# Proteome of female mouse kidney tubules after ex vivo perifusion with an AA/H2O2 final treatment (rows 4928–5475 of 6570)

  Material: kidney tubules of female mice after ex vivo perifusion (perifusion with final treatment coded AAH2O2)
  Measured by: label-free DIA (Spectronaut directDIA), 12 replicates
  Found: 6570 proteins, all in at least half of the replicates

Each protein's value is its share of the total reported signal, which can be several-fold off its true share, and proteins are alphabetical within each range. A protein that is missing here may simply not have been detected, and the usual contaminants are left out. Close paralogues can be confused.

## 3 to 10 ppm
Gene,Name
2310009B15Rik,RIKEN cDNA 2310009B15 gene
Aasdhppt,L-aminoadipate-semialdehyde dehydrogenase-phosphopantetheinyl transferase
Aatf,Protein AATF
Abhd14a,Protein ABHD14A
Acacb,Acetyl-CoA carboxylase 2
Acbd6,Acyl-CoA-binding domain-containing protein 6
Acp5,Tartrate-resistant acid phosphatase type 5
Ada,Adenosine deaminase
Adam9,Disintegrin and metalloproteinase domain-containing protein 9
Adgrl2,Adhesion G protein-coupled receptor L2
Adra2b,Alpha-2B adrenergic receptor
Adss1,Adenylosuccinate synthetase isozyme 1
Agtrap,Type-1 angiotensin II receptor-associated protein
Akap10,"A-kinase anchor protein 10, mitochondrial"
Akt1s1,Proline-rich AKT1 substrate 1
Alg1,Chitobiosyldiphosphodolichol beta-mannosyltransferase
Alkbh3,Alpha-ketoglutarate-dependent dioxygenase alkB homolog 3
Ankrd40,Ankyrin repeat domain-containing protein 40
Ankrd44,Serine/threonine-protein phosphatase 6 regulatory ankyrin repeat subunit B
Anks3,Ankyrin repeat and SAM domain-containing protein 3
Anp32e,Acidic leucine-rich nuclear phosphoprotein 32 family member E
Aoc3,Amine oxidase [copper-containing] 3
Ap4e1,AP-4 complex subunit epsilon-1
Ap5z1,AP-5 complex subunit zeta-1
Aplp2,Amyloid beta precursor like protein 2
Apon,Apolipoprotein N
Arhgap35,Rho GTPase-activating protein 35
Arhgap6,Rho GTPase-activating protein 6
Arhgef11,Rho guanine nucleotide exchange factor (GEF) 11
Arhgef17,Rho guanine nucleotide exchange factor 17
Arid1a,AT-rich interactive domain-containing protein 1A
Arid2,AT-rich interactive domain-containing protein 2
Arih1,E3 ubiquitin-protein ligase ARIH1
Arih2,E3 ubiquitin-protein ligase ARIH2
Ark2n,Protein ARK2N
Ascc1,Activating signal cointegrator 1 complex subunit 1
Asdurf,Asnsd1 upstream reading frame
Ash2l,Set1/Ash2 histone methyltransferase complex subunit ASH2
Atg2a,Autophagy-related protein 2 homolog A
Atg2b,Autophagy-related protein 2 homolog B
Atg7,Ubiquitin-like modifier-activating enzyme ATG7
Atp11b,Phospholipid-transporting ATPase IF
Atxn3,Ataxin-3
B9d2,B9 domain-containing protein 2
Bag3,BAG family molecular chaperone regulator 3
Bag4,BAG family molecular chaperone regulator 4
Bbs4,BBSome complex member BBS4
BC034090,cDNA sequence BC034090
Bcas2,Pre-mRNA-splicing factor SPF27
Bcas3,BCAS3 microtubule associated cell migration factor
Bcl2l2,Bcl-2-like protein 2
Bicc1,Protein bicaudal C homolog 1
Bicd1,Protein bicaudal D homolog 1
Bicd2,Protein bicaudal D homolog 2
Bltp3b,Bridge-like lipid transfer protein family member 3B
Borcs6,BLOC-1-related complex subunit 6
Braf,Serine/threonine-protein kinase B-raf
Brcc3,Lys-63-specific deubiquitinase BRCC36
Brd1,Bromodomain-containing protein 1
Brd9,Bromodomain-containing protein 9
Brix1,Ribosome biogenesis protein BRX1 homolog
Btbd2,BTB domain containing 2
Bud23,18S rRNA (guanine-N(7))-methyltransferase
Bysl,Bystin
Ca5a,"Carbonic anhydrase 5A, mitochondrial"
Cabin1,Calcineurin binding protein 1
Cadm1,Cell adhesion molecule 1
Capn7,Calpain-7
Cbx3,Chromobox protein homolog 3
Ccdc9,Coiled-coil domain-containing protein 9
Ccdc91,Coiled-coil domain-containing protein 91
Ccnk,Cyclin-K
Ccnt2,Cyclin-T2
Ccpg1,Cell cycle progression protein 1
Cdc42ep4,Cdc42 effector protein 4
Cdh5,Cadherin-5
Cdk16,Cyclin-dependent kinase 16
Cdk2,Cyclin-dependent kinase 2
Cdkal1,Threonylcarbamoyladenosine tRNA methylthiotransferase
Cemip2,Cell surface hyaluronidase
Cep68,Centrosomal protein of 68 kDa
Ces2b,Carboxylic ester hydrolase
Cfap36,Cilia- and flagella-associated protein 36
Chchd1,Small ribosomal subunit protein mS37
Chd3,DNA helicase
Chd9,Chromodomain-helicase-DNA-binding protein 9
Ciao2a,Cytosolic iron-sulfur assembly component 2A
Clcn7,H(+)/Cl(-) exchange transporter 7
Cln5,Bis(monoacylglycero)phosphate synthase CLN5
Cnksr3,Connector enhancer of kinase suppressor of ras 3
Cnn1,Calponin-1
Cnot2,CCR4-NOT transcription complex subunit 2
Cog7,Conserved oligomeric Golgi complex subunit 7
Cog8,Conserved oligomeric Golgi complex subunit 8
Col6a6,Collagen alpha-6(VI) chain
Cops7b,COP9 signalosome complex subunit 7b
Coq2,"4-hydroxybenzoate polyprenyltransferase, mitochondrial"
Coro2b,Coronin-2B
Cp,Ceruloplasmin
Cpsf4,Cleavage and polyadenylation specificity factor subunit 4
Cstf2t,Cleavage stimulation factor subunit 2 tau variant
Ctif,CBP80/20-dependent translation initiation factor
Ctnnal1,Alpha-catulin
Ctu2,Cytoplasmic tRNA 2-thiolation protein 2
Cyb5d2,Neuferricin
Cybc1,Cytochrome b-245 chaperone 1
D17h6s53e,Uncharacterized protein C6orf47 homolog
Daam1,Disheveled-associated activator of morphogenesis 1
Daglb,Diacylglycerol lipase-beta
Dbr1,Lariat debranching enzyme
Dcaf7,DDB1- and CUL4-associated factor 7
Ddr1,Epithelial discoidin domain-containing receptor 1
Ddx20,Probable ATP-dependent RNA helicase DDX20
Ddx27,Probable ATP-dependent RNA helicase DDX27
Ddx47,Probable ATP-dependent RNA helicase DDX47
Derpc,Decreased expression in renal and prostate cancer protein
Dgat1,Diacylglycerol O-acyltransferase 1
Dhx36,ATP-dependent DNA/RNA helicase DHX36
Dipk1a,Divergent protein kinase domain 1A
Dmap1,DNA methyltransferase 1-associated protein 1
Dnaaf5,Dynein axonemal assembly factor 5
Dnah9,"Dynein, axonemal, heavy chain 9"
Dnajc1,DnaJ homolog subfamily C member 1
Dnajc10,DnaJ homolog subfamily C member 10
Dnajc21,DnaJ homolog subfamily C member 21
Dock4,Dedicator of cytokinesis protein 4
Dpp8,Dipeptidyl peptidase 8
Dpysl3,Dihydropyrimidinase-related protein 3
Dstyk,Dual serine/threonine and tyrosine protein kinase
Dusp22,Dual specificity protein phosphatase 22
Dync2h1,Cytoplasmic dynein 2 heavy chain 1
Ecd,Protein ecdysoneless homolog
Eed,Polycomb protein EED
Efnb1,Ephrin-B1
Eif2ak2,"Interferon-induced, double-stranded RNA-activated protein kinase"
Eif3m,Eukaryotic translation initiation factor 3 subunit M
Eloa,Elongin-A
Emg1,Ribosomal RNA small subunit methyltransferase NEP1
Eng,Endoglin
Enoph1,Enolase-phosphatase E1
Eny2,Transcription and mRNA export factor ENY2
Erbb2,Receptor tyrosine-protein kinase erbB-2
Erbb3,Receptor tyrosine-protein kinase erbB-3
Eri3,ERI1 exoribonuclease 3
Ero1b,ERO1-like protein beta
Etv6,Transcription factor ETV6
Evc,EvC complex member EVC
Evi5l,Ecotropic viral integration site 5 like
Exd2,Exonuclease 3'-5' domain-containing protein 2
Exoc3l4,Exocyst complex component 3-like protein 4
Exosc7,Exosome complex exonuclease RRP42
Fads1,Acyl-CoA (8-3)-desaturase
Fads6,Fatty acid desaturase 6
Fam76b,Protein FAM76B
Fam8a1,"Family with sequence similarity 8, member A1"
Fastkd5,"FAST kinase domain-containing protein 5, mitochondrial"
Fbxo21,F-box only protein 21
Fbxw11,F-box/WD repeat-containing protein 11
Fcgr3,Low affinity immunoglobulin gamma Fc region receptor III
Fgd4,"FYVE, RhoGEF and PH domain-containing protein 4"
Fkrp,Ribitol 5-phosphate transferase FKRP
Frmd4b,FERM domain-containing protein 4B
Fuca2,Plasma alpha-L-fucosidase
Fyco1,FYVE and coiled-coil domain-containing protein 1
Galnt7,N-acetylgalactosaminyltransferase 7
Gatad2a,Transcriptional repressor p66 alpha
Gc,Vitamin D-binding protein
Gga3,ADP-ribosylation factor-binding protein GGA3
Gjb1,Gap junction beta-1 protein
Gna12,Guanine nucleotide-binding protein subunit alpha-12
Gnl3l,Guanine nucleotide-binding protein-like 3-like protein
Gnptg,N-acetylglucosamine-1-phosphotransferase subunit gamma
Golga3,Golgin subfamily A member 3
Golim4,Golgi integral membrane protein 4
Gpat4,Glycerol-3-phosphate acyltransferase 4
Gpatch8,G patch domain-containing protein 8
Gpr89,Golgi pH regulator
Gprin3,G protein-regulated inducer of neurite outgrowth 3
Grb14,Growth factor receptor-bound protein 14
Grip1,Glutamate receptor-interacting protein 1
Grn,Progranulin
Gtf2e1,General transcription factor IIE subunit 1
Gtf2e2,General transcription factor IIE subunit 2
Gtf3c1,General transcription factor 3C polypeptide 1
Gtf3c5,General transcription factor 3C polypeptide 5
Gtpbp10,GTP-binding protein 10
Gucy1b1,Guanylate cyclase soluble subunit beta-1
Hectd4,HECT domain E3 ubiquitin protein ligase 4
Hip1,Huntingtin-interacting protein 1
Hmg20a,High mobility group protein 20A
Hmgn2,Non-histone chromosomal protein HMG-17
Hnf1a,Hepatocyte nuclear factor 1-alpha
Hnf1b,Hepatocyte nuclear factor 1-beta
Homer1,Homer protein homolog 1
Ift43,Intraflagellar transport protein 43 homolog
Ift74,Intraflagellar transport protein 74 homolog
Igfbp4,Insulin-like growth factor-binding protein 4
Ighg3,Ig gamma-3 chain C region
Ikbkg,NF-kappa-B essential modulator
Ildr1,Immunoglobulin-like domain-containing receptor 1
Impact,Protein IMPACT
Ints1,Integrator complex subunit 1
IntS13,Integrator complex subunit 13
Ints4,Integrator complex subunit 4
Ints5,Integrator complex subunit 5
Ints7,Integrator complex subunit 7
Ints9,Integrator complex subunit 9
Ipo11,Importin-11
Ireb2,Iron-responsive element-binding protein 2
Itgb3,Integrin beta-3
Itih4,"Inter alpha-trypsin inhibitor, heavy chain 4"
Itpr3,"Inositol 1,4,5-trisphosphate-gated calcium channel ITPR3"
Jak1,Tyrosine-protein kinase JAK1
Jpt1,Jupiter microtubule associated homolog 1
Kank2,KN motif and ankyrin repeat domain-containing protein 2
Kbtbd11,Kelch repeat and BTB domain-containing protein 11
Kdm2a,Lysine-specific demethylase 2A
Keap1,Kelch-like ECH-associated protein 1
Kif16b,Kinesin-like protein KIF16B
Kifap3,Kinesin-associated protein 3
Kifc3,Kinesin-like protein KIFC3
Klhdc10,Kelch domain-containing protein 10
Kmt2c,Histone-lysine N-methyltransferase 2C
Kpna2,Importin subunit alpha-1
Kptn,KICSTOR complex protein kaptin
Krcc1,Lysine-rich coiled-coil protein 1
Las1l,Ribosomal biogenesis protein LAS1L
Leo1,RNA polymerase-associated protein LEO1
Lrrc8c,Volume-regulated anion channel subunit LRRC8C
Lsm12,Protein LSM12
Ltn1,E3 ubiquitin-protein ligase listerin
Lyar,Cell growth-regulating nucleolar protein
Malt1,Mucosa-associated lymphoid tissue lymphoma translocation protein 1 homolog
Man1a2,"Mannosyl-oligosaccharide 1,2-alpha-mannosidase IB"
Map3k1,Mitogen-activated protein kinase kinase kinase 1
Map3k15,Mitogen-activated protein kinase kinase kinase 15
Mcl1,Induced myeloid leukemia cell differentiation protein Mcl-1 homolog
Mcm3ap,Germinal-center associated nuclear protein
Mcmbp,Mini-chromosome maintenance complex-binding protein
Mettl16,RNA N(6)-adenosine-methyltransferase METTL16
Mettl27,Methyltransferase like 27
Mfap1a/Mfap1b,Microfibrillar-associated protein 1A
Mgat4b,"Alpha-1,3-mannosyl-glycoprotein 4-beta-N-acetylglucosaminyltransferase B"
Mical3,[F-actin]-monooxygenase MICAL3
Mlst8,Target of rapamycin complex subunit LST8
Mndal,Myeloid cell nuclear differentiation antigen-like protein
Msh2,DNA mismatch repair protein Msh2
Mta1,Metastasis-associated protein MTA1
Mtg2,Mitochondrial ribosome associated GTPase 2
Mtif3,"Translation initiation factor IF-3, mitochondrial"
Mtmr10,Myotubularin-related protein 10
Mtmr6,"Phosphatidylinositol-3,5-bisphosphate 3-phosphatase MTMR6"
Mtr,Methionine synthase
Mtrf1l,"Peptide chain release factor 1-like, mitochondrial"
Mvk,Mevalonate kinase
Myo10,Unconventional myosin-X
Naa12,N-terminal amino-acid N(alpha)-acetyltransferase NatA
Naalad2,N-acetylated-alpha-linked acidic dipeptidase 2
Nab1,NGFI-A-binding protein 1
Nacc2,Nucleus accumbens-associated protein 2
Nat8f2,N-acetyltransferase family 8 member 2
Nbea,Neurobeachin
Nbeal2,Neurobeachin-like protein 2
Ncoa3,Nuclear receptor coactivator 3
Nde1,Nuclear distribution protein nudE homolog 1
Ndfip1,NEDD4 family-interacting protein 1
Ndst1,Bifunctional heparan sulfate N-deacetylase/N-sulfotransferase 1
Nectin1,Nectin-1
Nek9,Serine/threonine-protein kinase Nek9
Nelfe,Negative elongation factor E
Nf1,Neurofibromin
Nfkbib,NF-kappa-B inhibitor beta
Nfx1,Transcriptional repressor NF-X1
Nfxl1,"Nuclear transcription factor, X-box binding-like 1"
Ngdn,Neuroguidin
Ngrn,Neugrin
Nifk,MKI67 FHA domain-interacting nucleolar phosphoprotein
Nipbl,Nipped-B-like protein
Nkrf,NF-kappa-B-repressing factor
Nop9,Nucleolar protein 9
Nr2c2,Nuclear receptor subfamily 2 group C member 2
Nr3c1,Glucocorticoid receptor
Nrbp1,Nuclear receptor-binding protein
Nrbp2,Nuclear receptor-binding protein 2
Nrm,Nurim
Nrp1,Neuropilin-1
Nt5c3b,7-methylguanosine phosphate-specific 5'-nucleotidase
Nt5dc2,5'-nucleotidase domain containing 2
Nt5dc3,5'-nucleotidase domain-containing protein 3
Nup188,Nucleoporin NUP188
Nvl,Nuclear valosin-containing protein-like
Obp1b,Odorant-binding protein 1b
Ogfr,Opioid growth factor receptor
Osbpl2,Oxysterol-binding protein-related protein 2
Otud7b,OTU domain-containing protein 7B
Otulin,Ubiquitin thioesterase otulin
P3h1,Prolyl 3-hydroxylase 1
Pag1,Phosphoprotein associated with glycosphingolipid-enriched microdomains 1
Pald1,Paladin
Pank2,"Pantothenate kinase 2, mitochondrial"
Pard3b,Partitioning defective 3 homolog B
Pde4dip,Myomegalin
Pdss2,All trans-polyprenyl-diphosphate synthase PDSS2
Pex2,Peroxisome biogenesis factor 2
Pfkfb4,"6-phosphofructo-2-kinase/fructose-2,6-bisphosphatase 4"
Phf10,PHD finger protein 10
Phf14,PHD finger protein 14
Phf2,Lysine-specific demethylase PHF2
Phkb,Phosphorylase b kinase regulatory subunit beta
Pi4k2b,Phosphatidylinositol 4-kinase type 2-beta
Pibf1,Progesterone immunomodulatory binding factor 1
Pigh,Phosphatidylinositol N-acetylglucosaminyltransferase subunit H
Pigt,GPI-anchor transamidase component PIGT
Pikfyve,1-phosphatidylinositol 3-phosphate 5-kinase
Pithd1,PITH domain-containing protein 1
Pkhd1,Fibrocystin
Pkp3,Plakophilin-3
Plbd1,Phospholipase B-like 1
Plcg1,"1-phosphatidylinositol 4,5-bisphosphate phosphodiesterase gamma-1"
Plekhg5,Pleckstrin homology domain-containing family G member 5
Plekhh1,Pleckstrin homology domain-containing family H member 1
Plpp6,Polyisoprenoid diphosphate/phosphate phosphohydrolase PLPP6
Pofut1,GDP-fucose protein O-fucosyltransferase 1
Polb,DNA polymerase beta
Pole3,DNA polymerase epsilon subunit 3
Polrmt,"DNA-directed RNA polymerase, mitochondrial"
Pomt1,Protein O-mannosyl-transferase 1
Pomt2,Protein O-mannosyl-transferase 2
Ppfia1,Ppfia1 protein
Ppfibp2,Liprin-beta-2
Pphln1,Periphilin-1
Ppil2,RING-type E3 ubiquitin-protein ligase PPIL2
Ppp1r10,Serine/threonine-protein phosphatase 1 regulatory subunit 10
Ppp1r12b,Protein phosphatase 1 regulatory subunit 12B
Ppp1r16a,Protein phosphatase 1 regulatory subunit 16A
Ppp2r3a,3222402P14Rik protein
Ppp4r1,Serine/threonine-protein phosphatase 4 regulatory subunit 1
Prmt3,Protein arginine N-methyltransferase 3
Prorsd1,Prolyl-tRNA synthetase associated domain-containing protein 1
Prpf18,Pre-mRNA-splicing factor 18
Prr5,Proline-rich protein 5
Prrc2b,Protein PRRC2B
Psmg1,Proteasome assembly chaperone 1
Ptpn14,Tyrosine-protein phosphatase non-receptor type 14
Pus10,tRNA pseudouridine synthase Pus10
Pus7,Pseudouridylate synthase 7 homolog
Pwp1,Periodic tryptophan protein 1 homolog
Pxdn,Peroxidasin homolog
Pyurf,"Protein preY, mitochondrial"
Q9CRC3,UPF0235 protein C15orf40 homolog
Q9CWU4,UPF0690 protein C1orf52 homolog
Qpctl,Glutaminyl-peptide cyclotransferase-like protein
Rab11fip1,Rab11 family-interacting protein 1
Rab28,Ras-related protein Rab-28
Rab2b,Ras-related protein Rab-2B
Rab43,Ras-related protein Rab-43
Rabgef1,Rab5 GDP/GTP exchange factor
Ralbp1,RalA-binding protein 1
Ranbp10,Ran-binding protein 10
Rasip1,Ras-interacting protein 1
Rbbp6,E3 ubiquitin-protein ligase RBBP6
Rbck1,RanBP-type and C3HC4-type zinc finger-containing protein 1
Rbm19,Probable RNA-binding protein 19
Rbm7,RNA-binding protein 7
Rcc1l,RCC1-like G exchanging factor-like protein
Reps2,RalBP1-associated Eps domain-containing protein 2
Rfx1,MHC class II regulatory factor RFX1
Rhod,Rho-related GTP-binding protein RhoD
Rhpn1,Rhophilin-1
Rhpn2,Rhophilin-2
Ric8a,Chaperone Ric-8A
Rilp,Rab-interacting lysosomal protein
Rilpl1,RILP-like protein 1
Ripor1,Rho family-interacting cell polarization regulator 1
Rnaseh2a,Ribonuclease H2 subunit A
Rnf121,E3 ubiquitin ligase Rnf121
Rnf149,E3 ubiquitin-protein ligase RNF149
Rngtt,mRNA-capping enzyme
Rock2,Rho-associated protein kinase 2
Rpf2,Ribosome production factor 2 homolog
Rpia,Ribose-5-phosphate isomerase
Rpl7l1,Large ribosomal subunit protein uL30-like 1
Rprd2,Regulation of nuclear pre-mRNA domain-containing protein 2
Rrm1,Ribonucleoside-diphosphate reductase large subunit
Rrp1b,Ribosomal RNA processing protein 1 homolog B
Rspry1,RING finger and SPRY domain-containing protein 1
Rtf2,Replication termination factor 2
Rusf1,RUS family member 1
S100a16,Protein S100-A16
Samd4b,Protein Smaug homolog 2
Sbno1,Protein strawberry notch homolog 1
Sdc4,Syndecan-4
Sdcbp,Syntenin-1
Sde2,Splicing regulator SDE2
Sec14l1,SEC14-like protein 1
Selenop,Selenoprotein P
Sema3a,Semaphorin-3A
Serac1,Protein SERAC1
Serpina1d,Alpha-1-antitrypsin 1-4
Setd1a,Histone-lysine N-methyltransferase SETD1A
Sgms2,Phosphatidylcholine:ceramide cholinephosphotransferase 2
Sh3d19,SH3 domain-containing protein 19
Sh3gl2,Endophilin-A1
Shank2,SH3 and multiple ankyrin repeat domains protein 2
Shkbp1,SH3KBP1-binding protein 1
Shoc2,Leucine-rich repeat protein SHOC-2
Shroom2,Protein Shroom2
Sidt2,SID1 transmembrane family member 2
Sike1,Suppressor of IKBKE 1
Sin3a,Paired amphipathic helix protein Sin3a
Sipa1l3,Signal-induced proliferation-associated 1-like protein 3
Slc11a2,Natural resistance-associated macrophage protein 2
Slc25a26,Mitochondrial S-adenosylmethionine carrier protein
Slc29a3,Equilibrative nucleoside transporter 3
Slc2a4,"Solute carrier family 2, facilitated glucose transporter member 4"
Slc30a5,Proton-coupled zinc antiporter SLC30A5
Slc9a8,Sodium/hydrogen exchanger 8
Smad3,Mothers against decapentaplegic homolog 3
Smad5,Mothers against decapentaplegic homolog 5
Smarcd1,SWI/SNF-related matrix-associated actin-dependent regulator of chromatin subfamily D member 1
Smg6,Telomerase-binding protein EST1A
Smg8,Nonsense-mediated mRNA decay factor SMG8
Smpd2,Sphingomyelin phosphodiesterase 2
Sowahc,Ankyrin repeat domain-containing protein SOWAHC
Sp1,Transcription factor Sp1
Sparc,SPARC
Spast,Spastin
Sphk2,Sphingosine kinase 2
Spint1,Kunitz-type protease inhibitor 1
Sptb,"Spectrin beta chain, erythrocytic"
Sqstm1,Sequestosome-1
Srcin1,SRC kinase signaling inhibitor 1
Stambp,STAM-binding protein
Stim1,Stromal interaction molecule 1
Stim2,Stromal interaction molecule 2
Stk3,Serine/threonine-protein kinase 3
Stk39,STE20/SPS1-related proline-alanine-rich protein kinase
Stk4,Serine/threonine-protein kinase 4
Stom,Stomatin
Stradb,STE20-related kinase adapter protein beta
Strn4,Striatin-4
Stx16,Syntaxin-16
Stx2,Syntaxin-2
Stxbp5,Syntaxin-binding protein 5
Sun2,SUN domain-containing protein 2
Svil,Supervillin
Swi5,DNA repair protein SWI5 homolog
Syf2,Pre-mRNA-splicing factor SYF2
Taf15,"TAF15 RNA polymerase II, TATA box binding protein (TBP)-associated factor"
Taf9b,Transcription initiation factor TFIID subunit 9B
Taok1,Serine/threonine-protein kinase TAO1
Taok3,Serine/threonine-protein kinase TAO3
Tarbp1,tRNA (guanosine(18)-2'-O)-methyltransferase TARBP1
Tbc1d15,TBC1 domain family member 15
Tbc1d22b,"TBC1 domain family, member 22B"
Tbl1xr1,F-box-like/WD repeat-containing protein TBL1XR1
Tcf25,Ribosome quality control complex subunit TCF25
Tcirg1,V-type proton ATPase subunit a
Tdp2,Tyrosyl-DNA phosphodiesterase 2
Terf2,Telomeric repeat-binding factor 2
Tfb2m,"Dimethyladenosine transferase 2, mitochondrial"
Tfcp2,Alpha-globin transcription factor CP2
Tfeb,Transcription factor EB
Tgfb1i1,Transforming growth factor beta-1-induced transcript 1 protein
Tgfbr1,TGF-beta receptor type-1
Them7,Novel Thioesterase superfamily domain and Saposin A-type domain containing protein (0610012H03Rik)
Thnsl1,Threonine synthase-like 1
Thoc3,THO complex subunit 3
Tmem63a,Mechanosensitive cation channel TMEM63A
Tmem87b,Transmembrane protein 87B
Tmf1,TATA element modulatory factor
Tnc,Tenascin
Top1mt,"DNA topoisomerase I, mitochondrial"
Tor2a,Torsin-2A
Traf6,TNF receptor-associated factor 6
Trappc10,Trafficking protein particle complex subunit 10
Trio,Triple functional domain protein
Trip11,Thyroid hormone receptor interactor 11
Trmt2a,tRNA (uracil-5-)-methyltransferase homolog A
Trmt5,tRNA (guanine(37)-N(1))-methyltransferase
Trub2,"Pseudouridylate synthase TRUB2, mitochondrial"
Tsen54,tRNA-splicing endonuclease subunit Sen54
Ttc21b,Tetratricopeptide repeat protein 21B
Ttc39c,Tetratricopeptide repeat protein 39C
Ttyh2,Protein tweety homolog 2
Tubgcp2,Gamma-tubulin complex component 2
Tulp3,Tubby-related protein 3
Txlng,Gamma-taxilin
Tyk2,Non-receptor tyrosine-protein kinase TYK2
Ubap1,Ubiquitin-associated protein 1
Ubap2,Ubiquitin-associated protein 2
Ube2g1,Ubiquitin-conjugating enzyme E2 G1
Ube4b,Ubiquitin conjugation factor E4 B
Ubqln4,Ubiquilin-4
Ubr1,E3 ubiquitin-protein ligase UBR1
Ubr2,E3 ubiquitin-protein ligase UBR2
Ubr3,E3 ubiquitin-protein ligase UBR3
Ubr5,E3 ubiquitin-protein ligase UBR5
Upf2,Regulator of nonsense transcripts 2
Usp12,Ubiquitin carboxyl-terminal hydrolase 12
Usp16,Ubiquitin carboxyl-terminal hydrolase 16
Usp25,Ubiquitin carboxyl-terminal hydrolase 25
Usp30,Ubiquitin carboxyl-terminal hydrolase 30
Usp40,Ubiquitin carboxyl-terminal hydrolase 40
Utp11,Probable U3 small nucleolar RNA-associated protein 11
Uxs1,UDP-glucuronic acid decarboxylase 1
Vav2,Guanine nucleotide exchange factor VAV2
Vezf1,Vascular endothelial zinc finger 1
Virma,Protein virilizer homolog
Vldlr,Very low-density lipoprotein receptor
Vps39,Vam6/Vps39-like protein
Washc3,WASH complex subunit 3
Wdr24,GATOR2 complex protein WDR24
Wdr3,WD repeat-containing protein 3
Wdr33,pre-mRNA 3' end processing protein WDR33
Wdr36,WD repeat domain 36
Wdr44,WD repeat-containing protein 44
Wdr7,WD repeat-containing protein 7
Wfdc2,WAP four-disulfide core domain protein 2
Wrnip1,ATPase WRNIP1
Wwc2,Protein WWC2
Xpc,DNA repair protein complementing XP-C cells homolog
Xpr1,Solute carrier family 53 member 1
Xrcc1,DNA repair protein XRCC1
Xrn1,5'-3' exoribonuclease 1
Xylt1,Xylosyltransferase 1
Yap1,Transcriptional coactivator YAP1
Ybx2,Y-box-binding protein 2
Ybx3,Y-box-binding protein 3
Ythdc2,3'-5' RNA helicase YTHDC2
Ythdf2,YTH domain-containing family protein 2
Zbtb20,Zinc finger and BTB domain-containing protein 20
Zc3h4,Zinc finger CCCH domain-containing protein 4
Zc3h7a,Zinc finger CCCH type containing 7 A
Zc3hav1,Zinc finger CCCH-type antiviral protein 1
Zc3hc1,Zinc finger C3HC-type protein 1
Zcchc8,Zinc finger CCHC domain-containing protein 8
Zdhhc6,Palmitoyltransferase ZDHHC6
Zfand2b,AN1-type zinc finger protein 2B
Zfand6,AN1-type zinc finger protein 6
Zfyve16,Zinc finger FYVE domain-containing protein 16
Zgpat,Zinc finger CCCH-type with G patch domain-containing protein
Zhx1,Zinc fingers and homeoboxes protein 1
Zmynd11,Zinc finger MYND domain-containing protein 11
Znf598,E3 ubiquitin-protein ligase ZNF598
Znf787,Zinc finger protein 787
Zng1,Zinc-regulated GTPase metalloprotein activator 1
Zw10,Centromere/kinetochore protein zw10 homolog